# Pseudomonas putida Oxidoreductase, short-chain dehydrogenase/reductase family (PP_1852) [Q88LS6]

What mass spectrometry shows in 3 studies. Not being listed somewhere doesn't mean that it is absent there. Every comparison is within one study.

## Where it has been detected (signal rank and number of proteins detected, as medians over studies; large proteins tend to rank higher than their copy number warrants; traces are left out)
cultured cells | #1100 of 2000 (2 studies, 880 to 1300)

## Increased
Pseudomonas putida KT2440 engineered strain 2595; 24 h vs 8 h in deepwell plates: 1.6× (n=3)
Pseudomonas putida KT2440 engineered strain 2595; 48 h vs 8 h in deepwell plates: 1.7× (n=3)
Pseudomonas putida KT2440 engineered strain 2595; 24 h vs 8 h in tubes: 1.9× (n=3)
Pseudomonas putida KT2440 engineered strain 2595; 48 h vs 8 h in tubes: 2.8× (n=3)
Pseudomonas putida KT2440 cells in early exponential growth; 30 mM NaF vs no NaF in PP_3125 deletion: 18× (n=3)